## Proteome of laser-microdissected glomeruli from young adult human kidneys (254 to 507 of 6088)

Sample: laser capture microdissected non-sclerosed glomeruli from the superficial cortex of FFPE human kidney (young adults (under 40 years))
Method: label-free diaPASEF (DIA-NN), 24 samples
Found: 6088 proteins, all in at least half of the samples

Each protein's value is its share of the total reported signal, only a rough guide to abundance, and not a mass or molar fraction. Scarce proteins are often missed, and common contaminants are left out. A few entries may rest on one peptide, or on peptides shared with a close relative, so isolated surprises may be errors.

| Gene | Accession | Description | Amount (%) | Found in |
| --- | --- | --- | --- | --- |
| SERPINC1 | P01008 | Antithrombin-III | 0.071 | 24/24 |
| ARPC2 | O15144 | Actin-related protein 2/3 complex subunit 2 | 0.07 | 24/24 |
| SLC4A1 | P02730 | Band 3 anion transport protein | 0.07 | 24/24 |
| CA2 | P00918 | Carbonic anhydrase 2 | 0.07 | 24/24 |
| F9 | P00740 | Coagulation factor IX | 0.07 | 24/24 |
| RAB11B | Q15907 | Ras-related protein Rab-11B | 0.07 | 24/24 |
| GATM | P50440 | Glycine amidinotransferase, mitochondrial | 0.069 | 24/24 |
| PRDX3 | P30048 | Thioredoxin-dependent peroxide reductase, mitochondrial | 0.069 | 24/24 |
| FTL | P02792 | Ferritin light chain | 0.069 | 24/24 |
| RPSA | P08865 | Small ribosomal subunit protein uS2 | 0.069 | 24/24 |
| HSPD1 | P10809 | 60 kDa heat shock protein, mitochondrial | 0.069 | 24/24 |
| GOT2 | P00505 | Aspartate aminotransferase, mitochondrial | 0.069 | 24/24 |
| H2AC21 | Q8IUE6 | Histone H2A type 2-B | 0.068 | 24/24 |
| TGFBI | Q15582 | Transforming growth factor-beta-induced protein ig-h3 | 0.068 | 24/24 |
| VAT1 | Q99536 | Synaptic vesicle membrane protein VAT-1 homolog | 0.067 | 24/24 |
| ANPEP | P15144 | Aminopeptidase N | 0.067 | 24/24 |
| RPS25 | P62851 | Small ribosomal subunit protein eS25 | 0.067 | 24/24 |
| MYH10 | P35580 | Myosin-10 | 0.066 | 24/24 |
| SERPINB6 | P35237 | Serpin B6 | 0.066 | 24/24 |
| C4A | P0C0L4 | Complement C4-A | 0.066 | 24/24 |
| FERMT2 | Q96AC1 | Fermitin family homolog 2 | 0.066 | 24/24 |
| CTTN | Q14247 | Src substrate cortactin | 0.066 | 24/24 |
| PSME1 | Q06323 | Proteasome activator complex subunit 1 | 0.066 | 24/24 |
| S100A11 | P31949 | Protein S100-A11 | 0.066 | 24/24 |
| CLTC | Q00610 | Clathrin heavy chain 1 | 0.065 | 24/24 |
| PCBD1 | P61457 | Pterin-4-alpha-carbinolamine dehydratase | 0.065 | 24/24 |
| TINAGL1 | Q9GZM7 | Tubulointerstitial nephritis antigen-like | 0.065 | 24/24 |
| ALDH4A1 | P30038 | Delta-1-pyrroline-5-carboxylate dehydrogenase, mitochondrial | 0.065 | 24/24 |
| MYLK | Q15746 | Myosin light chain kinase, smooth muscle | 0.064 | 24/24 |
| TNS1 | Q9HBL0 | Tensin-1 | 0.063 | 24/24 |
| COL3A1 | P02461 | Collagen alpha-1(III) chain | 0.063 | 24/24 |
| RPL13 | P26373 | Large ribosomal subunit protein eL13 | 0.063 | 24/24 |
| RPS3 | P23396 | Small ribosomal subunit protein uS3 | 0.062 | 24/24 |
| ANXA4 | P09525 | Annexin A4 | 0.062 | 24/24 |
| FABP4 | P15090 | Fatty acid-binding protein, adipocyte | 0.062 | 24/24 |
| LAMP1 | P11279 | Lysosome-associated membrane glycoprotein 1 | 0.062 | 24/24 |
| AHCY | P23526 | Adenosylhomocysteinase | 0.062 | 24/24 |
| SRI | P30626 | Sorcin | 0.062 | 24/24 |
| CSTB | P04080 | Cystatin-B | 0.061 | 24/24 |
| ACADM | P11310 | Medium-chain specific acyl-CoA dehydrogenase, mitochondrial | 0.061 | 24/24 |
| ACAA2 | P42765 | 3-ketoacyl-CoA thiolase, mitochondrial | 0.061 | 24/24 |
| H3-3A | P84243 | Histone H3.3 | 0.061 | 24/24 |
| HNRNPD | Q14103 | Heterogeneous nuclear ribonucleoprotein D0 | 0.061 | 24/24 |
| TNS2 | Q63HR2 | Tensin-2 | 0.061 | 24/24 |
| CCT8 | P50990 | T-complex protein 1 subunit theta | 0.061 | 24/24 |
| QPRT | Q15274 | Nicotinate-nucleotide pyrophosphorylase [carboxylating] | 0.06 | 24/24 |
| PHB1 | P35232 | Prohibitin 1 | 0.06 | 24/24 |
| A1BG | P04217 | Alpha-1B-glycoprotein | 0.06 | 24/24 |
| CPNE3 | O75131 | Copine-3 | 0.06 | 24/24 |
| HSPA9 | P38646 | Stress-70 protein, mitochondrial | 0.06 | 24/24 |
| YWHAG | P61981 | 14-3-3 protein gamma | 0.059 | 24/24 |
| FABP3 | P05413 | Fatty acid-binding protein, heart | 0.059 | 24/24 |
| PGLS | O95336 | 6-phosphogluconolactonase | 0.059 | 24/24 |
| HNRNPA1 | P09651 | Heterogeneous nuclear ribonucleoprotein A1 | 0.059 | 24/24 |
| DDX39B | Q13838 | Spliceosome RNA helicase DDX39B | 0.059 | 24/24 |
| TPM2 | P07951 | Tropomyosin beta chain | 0.059 | 24/24 |
| TGM2 | P21980 | Protein-glutamine gamma-glutamyltransferase 2 | 0.058 | 24/24 |
| SRSF2 | Q01130 | Serine/arginine-rich splicing factor 2 | 0.058 | 24/24 |
| GPI | P06744 | Glucose-6-phosphate isomerase | 0.058 | 24/24 |
| EIF4A2 | Q14240 | Eukaryotic initiation factor 4A-II | 0.058 | 24/24 |
| HINT1 | P49773 | Adenosine 5'-monophosphoramidase HINT1 | 0.057 | 24/24 |
| TUBB2A | Q13885 | Tubulin beta-2A chain | 0.057 | 24/24 |
| HLA-DRA | P01903 | HLA class II histocompatibility antigen, DR alpha chain | 0.057 | 24/24 |
| RPS9 | P46781 | Small ribosomal subunit protein uS4 | 0.057 | 24/24 |
| IGHM | P01871 | Immunoglobulin heavy constant mu | 0.056 | 24/24 |
| ARPC1A | Q92747 | Actin-related protein 2/3 complex subunit 1A | 0.056 | 24/24 |
| HLA-DRB1 | P01911 | HLA class II histocompatibility antigen, DRB1 beta chain | 0.056 | 24/24 |
| RAN | P62826 | GTP-binding nuclear protein Ran | 0.056 | 24/24 |
| ABHD14B | Q96IU4 | Putative protein-lysine deacylase ABHD14B | 0.056 | 24/24 |
| STIP1 | P31948 | Stress-induced-phosphoprotein 1 | 0.056 | 24/24 |
| VPS35 | Q96QK1 | Vacuolar protein sorting-associated protein 35 | 0.056 | 24/24 |
| SYNCRIP | O60506 | Heterogeneous nuclear ribonucleoprotein Q | 0.056 | 24/24 |
| SHMT1 | P34896 | Serine hydroxymethyltransferase, cytosolic | 0.055 | 24/24 |
| RPS4X | P62701 | Small ribosomal subunit protein eS4, X isoform | 0.055 | 24/24 |
| RPL12 | P30050 | Large ribosomal subunit protein uL11 | 0.055 | 24/24 |
| TKT | P29401 | Transketolase | 0.055 | 24/24 |
| STOM | P27105 | Stomatin | 0.055 | 24/24 |
| CD151 | P48509 | CD151 antigen | 0.055 | 24/24 |
| CP | P00450 | Ceruloplasmin | 0.055 | 24/24 |
| NID2 | Q14112 | Nidogen-2 | 0.054 | 24/24 |
| PLG | P00747 | Plasminogen | 0.054 | 24/24 |
| CRYAB | P02511 | Alpha-crystallin B chain | 0.054 | 24/24 |
| HSPA12A | O43301 | Heat shock 70 kDa protein 12A | 0.054 | 24/24 |
| CFB | P00751 | Complement factor B | 0.054 | 24/24 |
| ACO2 | Q99798 | Aconitate hydratase, mitochondrial | 0.054 | 24/24 |
| CRYZ | Q08257 | Quinone oxidoreductase | 0.054 | 24/24 |
| AK2 | P54819 | Adenylate kinase 2, mitochondrial | 0.053 | 24/24 |
| NEBL | O76041 | Nebulette | 0.053 | 24/24 |
| IGHV3-74 | A0A0B4J1X5 | Immunoglobulin heavy variable 3-74 | 0.053 | 24/24 |
| HNRNPA3 | P51991 | Heterogeneous nuclear ribonucleoprotein A3 | 0.053 | 24/24 |
| DLST | P36957 | Dihydrolipoyllysine-residue succinyltransferase component of 2-oxoglutarate dehydrogenase complex, mitochondrial | 0.052 | 24/24 |
| UBE2V1 | Q13404 | Ubiquitin-conjugating enzyme E2 variant 1 | 0.052 | 24/24 |
| ADH5 | P11766 | Alcohol dehydrogenase class-3 | 0.052 | 24/24 |
| FSCN1 | Q16658 | Fascin | 0.052 | 24/24 |
| HLA-B | P01889 | HLA class I histocompatibility antigen, B alpha chain | 0.052 | 24/24 |
| AGMAT | Q9BSE5 | Guanidino acid hydrolase, mitochondrial | 0.052 | 24/24 |
| RPL18 | Q07020 | Large ribosomal subunit protein eL18 | 0.052 | 24/24 |
| RPS14 | P62263 | Small ribosomal subunit protein uS11 | 0.052 | 24/24 |
| CORO1B | Q9BR76 | Coronin-1B | 0.052 | 24/24 |
| LANCL1 | O43813 | Glutathione S-transferase LANCL1 | 0.052 | 24/24 |
| MAPK1 | P28482 | Mitogen-activated protein kinase 1 | 0.052 | 24/24 |
| RPS2 | P15880 | Small ribosomal subunit protein uS5 | 0.052 | 24/24 |
| SH3BGRL | O75368 | Adapter SH3BGRL | 0.052 | 24/24 |
| C4BPA | P04003 | C4b-binding protein alpha chain | 0.051 | 24/24 |
| COX5B | P10606 | Cytochrome c oxidase subunit 5B, mitochondrial | 0.051 | 24/24 |
| H1-4 | P10412 | Histone H1.4 | 0.051 | 24/24 |
| PDCD6IP | Q8WUM4 | Programmed cell death 6-interacting protein | 0.051 | 24/24 |
| GLUD1 | P00367 | Glutamate dehydrogenase 1, mitochondrial | 0.051 | 24/24 |
| POTEJ | P0CG39 | POTE ankyrin domain family member J | 0.051 | 18/24 |
| RPS6 | P62753 | Small ribosomal subunit protein eS6 | 0.051 | 24/24 |
| ENPEP | Q07075 | Glutamyl aminopeptidase | 0.05 | 24/24 |
| PEPD | P12955 | Xaa-Pro dipeptidase | 0.05 | 24/24 |
| MVP | Q14764 | Major vault protein | 0.05 | 24/24 |
| PGRMC1 | O00264 | Membrane-associated progesterone receptor component 1 | 0.05 | 24/24 |
| FBLIM1 | Q8WUP2 | Filamin-binding LIM protein 1 | 0.05 | 24/24 |
| SRSF6 | Q13247 | Serine/arginine-rich splicing factor 6 | 0.05 | 24/24 |
| RPL7 | P18124 | Large ribosomal subunit protein uL30 | 0.05 | 24/24 |
| SOD1 | P00441 | Superoxide dismutase [Cu-Zn] | 0.05 | 24/24 |
| SH3BGRL3 | Q9H299 | SH3 domain-binding glutamic acid-rich-like protein 3 | 0.05 | 24/24 |
| RPS15A | P62244 | Small ribosomal subunit protein uS8 | 0.05 | 24/24 |
| AIF1 | P55008 | Allograft inflammatory factor 1 | 0.05 | 24/24 |
| ALDH1A1 | P00352 | Aldehyde dehydrogenase 1A1 | 0.05 | 24/24 |
| C11orf54 | Q9H0W9 | Ester hydrolase C11orf54 | 0.05 | 24/24 |
| ARHGDIB | P52566 | Rho GDP-dissociation inhibitor 2 | 0.05 | 24/24 |
| SRSF3 | P84103 | Serine/arginine-rich splicing factor 3 | 0.05 | 24/24 |
| CAPZB | P47756 | F-actin-capping protein subunit beta | 0.05 | 24/24 |
| AK1 | P00568 | Adenylate kinase isoenzyme 1 | 0.05 | 24/24 |
| FBP1 | P09467 | Fructose-1,6-bisphosphatase 1 | 0.05 | 24/24 |
| ACTR3 | P61158 | Actin-related protein 3 | 0.049 | 24/24 |
| LGALS3BP | Q08380 | Galectin-3-binding protein | 0.049 | 24/24 |
| COX5A | P20674 | Cytochrome c oxidase subunit 5A, mitochondrial | 0.049 | 24/24 |
| RPL15 | P61313 | Large ribosomal subunit protein eL15 | 0.049 | 24/24 |
| QDPR | P09417 | Dihydropteridine reductase | 0.049 | 24/24 |
| CRIP1 | P50238 | Cysteine-rich protein 1 | 0.049 | 24/24 |
| RPS13 | P62277 | Small ribosomal subunit protein uS15 | 0.049 | 24/24 |
| CAPNS1 | P04632 | Calpain small subunit 1 | 0.049 | 24/24 |
| RPL22 | P35268 | Large ribosomal subunit protein eL22 | 0.049 | 24/24 |
| NUCKS1 | Q9H1E3 | Nuclear ubiquitous casein and cyclin-dependent kinase substrate 1 | 0.049 | 24/24 |
| CLIC4 | Q9Y696 | Chloride intracellular channel protein 4 | 0.049 | 24/24 |
| RAB5C | P51148 | Ras-related protein Rab-5C | 0.048 | 24/24 |
| RPS28 | P62857 | Small ribosomal subunit protein eS28 | 0.048 | 24/24 |
| B2M | P61769 | Beta-2-microglobulin | 0.048 | 24/24 |
| TNS3 | Q68CZ2 | Tensin-3 | 0.048 | 24/24 |
| PPIB | P23284 | Peptidyl-prolyl cis-trans isomerase B | 0.048 | 24/24 |
| CS | O75390 | Citrate synthase, mitochondrial | 0.048 | 24/24 |
| CLTA | P09496 | Clathrin light chain A | 0.048 | 24/24 |
| HK1 | P19367 | Hexokinase-1 | 0.048 | 24/24 |
| ATP5MG | O75964 | ATP synthase F(0) complex subunit g, mitochondrial | 0.048 | 24/24 |
| ALDH7A1 | P49419 | Alpha-aminoadipic semialdehyde dehydrogenase | 0.048 | 24/24 |
| IDH1 | O75874 | Isocitrate dehydrogenase [NADP] cytoplasmic | 0.048 | 24/24 |
| GSS | P48637 | Glutathione synthetase | 0.048 | 24/24 |
| DDT | P30046 | D-dopachrome decarboxylase | 0.047 | 24/24 |
| DYNC1H1 | Q14204 | Cytoplasmic dynein 1 heavy chain 1 | 0.047 | 24/24 |
| COTL1 | Q14019 | Coactosin-like protein | 0.047 | 24/24 |
| NME1 | P15531 | Nucleoside diphosphate kinase A | 0.047 | 24/24 |
| RPL8 | P62917 | Large ribosomal subunit protein uL2 | 0.047 | 24/24 |
| LTF | P02788 | Lactotransferrin | 0.047 | 24/24 |
| PCBP2 | Q15366 | Poly(rC)-binding protein 2 | 0.046 | 24/24 |
| HNRNPM | P52272 | Heterogeneous nuclear ribonucleoprotein M | 0.046 | 24/24 |
| RPL31 | P62899 | Large ribosomal subunit protein eL31 | 0.046 | 24/24 |
| FUS | P35637 | RNA-binding protein FUS | 0.046 | 24/24 |
| ETFB | P38117 | Electron transfer flavoprotein subunit beta | 0.046 | 24/24 |
| SORD | Q00796 | Sorbitol dehydrogenase | 0.046 | 24/24 |
| CLTB | P09497 | Clathrin light chain B | 0.046 | 24/24 |
| FKBP1A | P62942 | Peptidyl-prolyl cis-trans isomerase FKBP1A | 0.046 | 24/24 |
| ATP5F1C | P36542 | ATP synthase F(1) complex subunit gamma, mitochondrial | 0.046 | 24/24 |
| RDX | P35241 | Radixin | 0.046 | 24/24 |
| ACSM2A | Q08AH3 | Acyl-coenzyme A synthetase ACSM2A, mitochondrial | 0.046 | 24/24 |
| GSR | P00390 | Glutathione reductase, mitochondrial | 0.045 | 24/24 |
| ARHGAP1 | Q07960 | Rho GTPase-activating protein 1 | 0.045 | 24/24 |
| FAH | P16930 | Fumarylacetoacetase | 0.045 | 24/24 |
| PTPRO | Q16827 | Receptor-type tyrosine-protein phosphatase O | 0.045 | 24/24 |
| ERH | P84090 | Enhancer of rudimentary homolog | 0.045 | 24/24 |
| CTSB | P07858 | Cathepsin B | 0.045 | 24/24 |
| LAP3 | P28838 | Cytosol aminopeptidase | 0.045 | 24/24 |
| KRT18 | P05783 | Keratin, type I cytoskeletal 18 | 0.044 | 24/24 |
| EHD4 | Q9H223 | EH domain-containing protein 4 | 0.044 | 24/24 |
| AP2S1 | P53680 | AP-2 complex subunit sigma | 0.044 | 24/24 |
| MYO1B | O43795 | Unconventional myosin-Ib | 0.044 | 24/24 |
| ITIH4 | Q14624 | Inter-alpha-trypsin inhibitor heavy chain H4 | 0.044 | 24/24 |
| VDAC2 | P45880 | Non-selective voltage-gated ion channel VDAC2 | 0.044 | 24/24 |
| MAP4 | P27816 | Microtubule-associated protein 4 | 0.044 | 24/24 |
| PRKAR2A | P13861 | cAMP-dependent protein kinase type II-alpha regulatory subunit | 0.044 | 24/24 |
| ZNF185 | O15231 | Zinc finger protein 185 | 0.044 | 24/24 |
| FGF1 | P05230 | Fibroblast growth factor 1 | 0.044 | 24/24 |
| ILK | Q13418 | Scaffold protein ILK | 0.044 | 24/24 |
| GANAB | Q14697 | Neutral alpha-glucosidase AB | 0.044 | 24/24 |
| ARPC5 | O15511 | Actin-related protein 2/3 complex subunit 5 | 0.044 | 24/24 |
| AHSG | P02765 | Alpha-2-HS-glycoprotein | 0.043 | 24/24 |
| PDIA6 | Q15084 | Protein disulfide-isomerase A6 | 0.043 | 24/24 |
| PARVA | Q9NVD7 | Alpha-parvin | 0.043 | 24/24 |
| RAB7A | P51149 | Ras-related protein Rab-7a | 0.043 | 24/24 |
| AK4 | P27144 | Adenylate kinase 4, mitochondrial | 0.043 | 24/24 |
| EEF1D | P29692 | Elongation factor 1-delta | 0.043 | 24/24 |
| RIDA | P52758 | 2-iminobutanoate/2-iminopropanoate deaminase | 0.043 | 24/24 |
| SEPTIN2 | Q15019 | Septin-2 | 0.043 | 24/24 |
| FBLN1 | P23142 | Fibulin-1 | 0.042 | 24/24 |
| OGDH | Q02218 | 2-oxoglutarate dehydrogenase complex component E1 | 0.042 | 24/24 |
| GOT1 | P17174 | Aspartate aminotransferase, cytoplasmic | 0.042 | 24/24 |
| AK3 | Q9UIJ7 | GTP:AMP phosphotransferase AK3, mitochondrial | 0.042 | 24/24 |
| TXNDC17 | Q9BRA2 | Thioredoxin domain-containing protein 17 | 0.042 | 24/24 |
| ACTN1 | P12814 | Alpha-actinin-1 | 0.042 | 24/24 |
| CAND1 | Q86VP6 | Cullin-associated NEDD8-dissociated protein 1 | 0.042 | 24/24 |
| PAFAH1B2 | P68402 | Platelet-activating factor acetylhydrolase IB subunit alpha2 | 0.042 | 24/24 |
| PSMA1 | P25786 | Proteasome subunit alpha type-1 | 0.041 | 24/24 |
| ACP1 | P24666 | Low molecular weight phosphotyrosine protein phosphatase | 0.041 | 24/24 |
| RAB4A | P20338 | Ras-related protein Rab-4A | 0.041 | 24/24 |
| H1-10 | Q92522 | Histone H1.10 | 0.041 | 24/24 |
| UQCRC1 | P31930 | Cytochrome b-c1 complex subunit 1, mitochondrial | 0.041 | 24/24 |
| RPS18 | P62269 | Small ribosomal subunit protein uS13 | 0.041 | 24/24 |
| EMILIN1 | Q9Y6C2 | EMILIN-1 | 0.041 | 24/24 |
| PSMC3 | P17980 | 26S proteasome regulatory subunit 6A | 0.041 | 24/24 |
| CYB5A | P00167 | Cytochrome b5 | 0.041 | 24/24 |
| ITIH2 | P19823 | Inter-alpha-trypsin inhibitor heavy chain H2 | 0.041 | 24/24 |
| PGM2 | Q96G03 | Phosphopentomutase | 0.04 | 24/24 |
| RAD23B | P54727 | UV excision repair protein RAD23 homolog B | 0.04 | 24/24 |
| RPL10A | P62906 | Large ribosomal subunit protein uL1 | 0.04 | 24/24 |
| DDC | P20711 | Aromatic-L-amino-acid decarboxylase | 0.04 | 24/24 |
| ORM2 | P19652 | Alpha-1-acid glycoprotein 2 | 0.04 | 24/24 |
| S100A4 | P26447 | Protein S100-A4 | 0.04 | 24/24 |
| GNG12 | Q9UBI6 | Guanine nucleotide-binding protein G(I)/G(S)/G(O) subunit gamma-12 | 0.04 | 24/24 |
| TALDO1 | P37837 | Transaldolase | 0.04 | 24/24 |
| ANXA7 | P20073 | Annexin A7 | 0.04 | 24/24 |
| PGD | P52209 | 6-phosphogluconate dehydrogenase, decarboxylating | 0.04 | 24/24 |
| PHB2 | Q99623 | Prohibitin-2 | 0.04 | 24/24 |
| HSD17B10 | Q99714 | 3-hydroxyacyl-CoA dehydrogenase type-2 | 0.04 | 24/24 |
| EEF1B2 | P24534 | Elongation factor 1-beta | 0.039 | 24/24 |
| PA2G4 | Q9UQ80 | Proliferation-associated protein 2G4 | 0.039 | 24/24 |
| KRT8 | P05787 | Keratin, type II cytoskeletal 8 | 0.039 | 24/24 |
| FLNB | O75369 | Filamin-B | 0.039 | 24/24 |
| ATP6V1A | P38606 | V-type proton ATPase catalytic subunit A | 0.039 | 24/24 |
| COX4I1 | P13073 | Cytochrome c oxidase subunit 4 isoform 1, mitochondrial | 0.039 | 24/24 |
| GPX3 | P22352 | Glutathione peroxidase 3 | 0.039 | 24/24 |
| GSTM3 | P21266 | Glutathione S-transferase Mu 3 | 0.038 | 24/24 |
| DDAH2 | O95865 | Putative hydrolase DDAH2 | 0.038 | 24/24 |
| CMBL | Q96DG6 | Carboxymethylenebutenolidase homolog | 0.038 | 24/24 |
| LIMS1 | P48059 | LIM and senescent cell antigen-like-containing domain protein 1 | 0.038 | 24/24 |
| CRB2 | Q5IJ48 | Protein crumbs homolog 2 | 0.038 | 24/24 |
| CANX | P27824 | Calnexin | 0.038 | 24/24 |
| CCT3 | P49368 | T-complex protein 1 subunit gamma | 0.038 | 24/24 |
| GRHPR | Q9UBQ7 | Glyoxylate reductase/hydroxypyruvate reductase | 0.038 | 24/24 |
| GLO1 | Q04760 | Lactoylglutathione lyase | 0.038 | 24/24 |
| RALY | Q9UKM9 | RNA-binding protein Raly | 0.038 | 24/24 |
| TAGLN | Q01995 | Transgelin | 0.038 | 24/24 |
| HNRNPH1 | P31943 | Heterogeneous nuclear ribonucleoprotein H | 0.037 | 24/24 |
| ITGAV | P06756 | Integrin alpha-V | 0.037 | 24/24 |
| SLC44A2 | Q8IWA5 | Choline transporter-like protein 2 | 0.037 | 24/24 |
| NISCH | Q9Y2I1 | Nischarin | 0.037 | 24/24 |
| APOH | P02749 | Beta-2-glycoprotein 1 | 0.037 | 24/24 |
| UCHL1 | P09936 | Ubiquitin carboxyl-terminal hydrolase isozyme L1 | 0.037 | 24/24 |
| IGHV3-72 | A0A0B4J1Y9 | Immunoglobulin heavy variable 3-72 | 0.037 | 24/24 |
| ARF4 | P18085 | ADP-ribosylation factor 4 | 0.037 | 24/24 |
| HAGH | Q16775 | Hydroxyacylglutathione hydrolase, mitochondrial | 0.037 | 24/24 |
| AKR1B1 | P15121 | Aldo-keto reductase family 1 member B1 | 0.037 | 24/24 |